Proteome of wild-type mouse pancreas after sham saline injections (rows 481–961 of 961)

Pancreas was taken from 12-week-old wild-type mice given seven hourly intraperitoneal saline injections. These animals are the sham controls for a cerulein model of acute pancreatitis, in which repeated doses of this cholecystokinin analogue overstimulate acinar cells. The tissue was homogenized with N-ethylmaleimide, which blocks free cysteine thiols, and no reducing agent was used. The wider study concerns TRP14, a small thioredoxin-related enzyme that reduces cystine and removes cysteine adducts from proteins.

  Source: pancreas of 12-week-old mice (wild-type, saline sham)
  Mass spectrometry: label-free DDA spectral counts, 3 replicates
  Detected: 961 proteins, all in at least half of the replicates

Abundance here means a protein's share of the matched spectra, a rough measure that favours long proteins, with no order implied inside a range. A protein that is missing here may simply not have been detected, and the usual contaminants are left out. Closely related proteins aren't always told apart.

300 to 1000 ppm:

  Aass
  Acad9
  Acadm
  Actr1a
  Aimp1
  Aimp2
  Ak2
  Akr7a2
  Arf5
  Atg3
  Atp13a1
  Atp5pd
  Atp5po
  Bdh2
  Bin1
  Blvra
  C1qbp
  C3
  Ca3
  Calu
  Cand1
  Capza1
  Cavin1
  Cct5
  Cct6a
  Cenpv
  Clic1
  Cndp2
  Cope
  Copz2
  Cox4i1
  Csad
  Csrp1
  Ctnnb1
  Ctsb
  Ctsd
  Cuzd1
  Dcxr
  Dlst
  Dpm1
  Dpp3
  Efhd2
  Eif1
  Eif2b5
  Eif3d
  Eif4a2
  Erp29
  Erp44
  Etfdh
  Fabp4
  Fabp5
  Farsa
  Fasn
  Fkbp3
  Galk1
  Gdi1
  Gmppa
  Gnb2
  Got1
  Gsr
  Gsta3
  Hadhb
  Hagh
  Hdlbp
  Hint1
  Idh3a
  Kif5b
  Kpnb1
  Kyat3
  Lamp1
  Lrrc59
  Maoa
  Marcks
  Mccc1
  Metap2
  Mif
  Mlec
  Mthfd1
  Mthfd1l
  Naxe
  Ndrg1
  Ndufs7
  Niban1
  Nit2
  Odr4
  Oxct1
  Pafah1b1
  Pcyox1
  Pebp1
  Pfas
  Pmm2
  Pon3
  Ppp3ca
  Prdx5
  Prkar2a
  Psma1
  Psma6
  Psmb5
  Psmc2
  Psmc5
  Psmc6
  Psmd1
  Purb
  Pycr2
  Rab27b
  Rab5c
  Reep5
  Rer1
  Rpl22
  Rpl36a
  Rplp2
  Rps15
  Rps27l
  Septin2
  Serpinb6
  Slc25a35
  Sod2
  Spcs2
  Srsf1
  Strap
  Sycn
  Tagln2
  Tardbp
  Tbl2
  Tpd52l2
  Tst
  Ttr
  Txnrd1
  Ube2n
  Uqcrfs1
  Vim
  Vps35
  Ywhag

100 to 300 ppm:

  Acads
  Acadsb
  Acp1
  Acsf2
  Acsl1
  Actr3
  Adpgk
  Adprs
  Adsl
  Ahcyl2/Ahcyl1
  Akr1c13
  Alad
  Aldh5a1
  Alg2
  Alg5
  Anp32a
  Anxa1
  Anxa3
  Ap2a2
  Apeh
  Apex1
  Apmap
  Apoa4
  Apool
  Arf4
  Arfgap3
  Arfip2
  Arhgap1
  Arpc1b
  Arpc2
  Ass1
  Atl2
  Atp6v0d1
  Atp6v1e1
  Bcam
  Bcap31
  Blmh
  Bpnt1
  Ca1
  Calm1/Calm2/Calm3
  Capg
  Capn2
  Capns1
  Capza2
  Cckar
  Cd36
  Cdc42
  Cdipt
  Cdk5rap3
  Chdh
  Clpp
  Clptm1l
  Cmas
  Cops4
  Copz1
  Cp
  Csde1
  Cstb
  Cyb5a
  Cyb5b
  Cycs
  Cyp39a1
  Dag1
  Dcn
  Dctn1
  Ddx1
  Ddx19a
  Ddx39b
  Ddx6
  Dpp7
  Dpysl2
  Dusp3
  Dync1h1
  Dync1i2
  Ehd2
  Eif1a/Eif1ax
  Eif2b2
  Eif2b3
  Eif2s3y
  Eif3g
  Eif3m
  Eif4e
  Emc2
  Ergic1
  Esyt1
  Ewsr1
  Fah
  Fbl
  Fbp2
  Fdps
  Fis1
  Fkbp1a
  Fndc3a
  Fth1
  G6pdx
  Gart
  Gatd3
  Gc
  Gclc
  Get3
  Glo1
  Glod4
  Gm2663
  Gmds
  Gnas
  Gnpnat1
  Gp2
  Gpd1l
  Gpd2
  Gps1
  Gpx4
  Gstm5
  Gstt1
  Gstt2
  H2ac4/H2ac6/H2ac7/…
  H4c1
  Hbs1l
  Hdgf
  Hid1
  Hnrnpc
  Hnrnpl
  Hnrnpul2
  Hprt1
  Hpx
  Hsd17b12
  Hsd17b8
  Hspa1b/Hspa1a
  Hspe1
  Htra2
  Iah1
  Ide
  Idh3b
  Ifrd1
  Igkc
  Ilf2
  Impa1
  Impdh1
  Inpp1
  Ipo5
  Iqgap2
  Isoc1
  Isoc2a
  Isyna1
  Jup
  Lasp1
  Lbr
  Lmf1
  Lum
  Lxn
  Magt1
  Man1a1
  Man2a1
  Manf
  Mat1a
  Mcfd2
  Mecr
  Mia2
  Mpdu1
  Mpst
  Msra
  Mtarc2
  Mtpn
  Mvp
  Mydgf
  Nap1l4
  Napa
  Naprt
  Nceh1
  Ndufa13
  Ndufa5
  Ndufa8
  Ndufa9
  Ndufs2
  Ndufs3
  Nedd4
  Nipsnap2
  Nop56
  Npepps
  Nsun2
  Nt5c3a
  Nucb2
  Otub1
  Oxsr1
  Pacsin2
  Pah
  Paics
  Pak2
  Paox
  Pbld1
  Pcbp2
  Pck2
  Pdcd6ip
  Pdia6
  Pdxdc1
  Pecr
  Pelo
  Pgls
  Plaa
  Plpbp
  Pm20d1
  Pnp
  Ppat
  Ppp1cb
  Ppp2r1a
  Prep
  Prrc1
  Psma2
  Psma3
  Psma7
  Psmb2
  Psmb3
  Psmb4
  Psmb6
  Psmb7
  Psmc3
  Psmd3
  Psmd7
  Psme1
  Ptbp1
  Ptges3
  Ptrh2
  Pura
  Rab10
  Rab14
  Rab18
  Rab5a
  Rab8a
  Rbbp4
  Rbm3
  Reg2
  Rpl22l1
  Rpl34
  Rpl35a
  Rps27
  Rras2
  Rsl1d1
  Rtn3
  Rtn4
  Sar1a
  Sar1b
  Sec11a
  Sec11c
  Sec23a
  Sec24c
  Sec62
  Sel1l
  Selenos
  Septin7
  Serpina1b
  Serpinc1
  Set
  Sfpq
  Sfxn2
  Sfxn3
  Sgpl1
  Sh3bgrl3
  Skp1
  Slc25a11
  Slc25a4
  Slc7a5
  Sqor
  Sri
  Srp14
  Srsf3
  Ssb
  Ssr2
  St13
  Stard10
  Stoml2
  Stt3b
  Sucla2
  Tagln
  Tbcb
  Thnsl2
  Tmco1
  Tmed4
  Tmpo
  Tns1
  Tpd52
  Tsn
  Ttc38
  Twf1
  Txndc5
  Uap1l1
  Ube2k
  Uchl5
  Ufc1
  Ugp2
  Upf1
  Usp5
  Vars1
  Vdac3
  Xpnpep1

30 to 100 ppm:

  Acot13
  Ahnak
  Ak1
  Aldh16a1
  Ap1m2
  Arpc4
  Atl3
  Cbx1
  Cela3a
  Cobll1
  Decr1
  Dhx15
  Dhx9
  Drg1
  Dync1li1
  Dync1li2
  Ehd4
  Ero1a
  Gclm
  Gcn1
  Hspa13
  Impdh2
  Inmt
  Lamp2
  Lpcat3
  Mapk3
  Mars1
  Mat2a
  Mat2b
  Mia3
  Nae1
  Ndufa4
  Ndufs4
  Npm1
  Nsfl1c
  Parva
  Pitpnb
  Pitrm1
  Pld3
  Por
  Ppp2r2a
  Psmc1
  Q91V76, Ester hydrolase C11orf54 homolog
  Rangap1
  Rida
  Ruvbl1
  Slc33a1
  Stip1
  Syngr2
  Tgm2
  Tnpo1
  Trim25
  Tubb2a
  Vps36
  Ybx3